Title: TCA cycle intermediates and lactate in gastrocnemius muscle of sedentary vehicle-treated mdx mice

The mdx mouse lacks dystrophin and is the standard model of Duchenne muscular dystrophy. Its muscles also lose sarcolemmal neuronal nitric oxide synthase, which impairs blood flow and metabolism during exercise. Male mdx mice took a daily dose of vehicle in peanut butter for a week and were not exercised before the gastrocnemius was taken. A targeted GC-MS panel measured lactate and citric acid cycle intermediates in the muscle.

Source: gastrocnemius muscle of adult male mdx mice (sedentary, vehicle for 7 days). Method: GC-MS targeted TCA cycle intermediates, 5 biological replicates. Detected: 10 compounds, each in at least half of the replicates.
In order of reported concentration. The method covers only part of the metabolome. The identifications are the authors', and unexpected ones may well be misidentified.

Lactic acid; Fumaric acid; Malic acid; Citric acid; Succinic acid; Isocitric acid; 2-Hydroxyglutaric acid; cis-Aconitic acid; Oxaloacetic acid; 2-Oxoglutaric acid.

Lactic acid far exceeds every cycle intermediate. That fits a largely glycolytic muscle, and lactate also keeps forming in tissue after death until it is frozen. Oxaloacetate and 2-oxoglutarate are the lowest. Oxaloacetate is unstable and turns over quickly, so its measured level is likely below what is present in living muscle.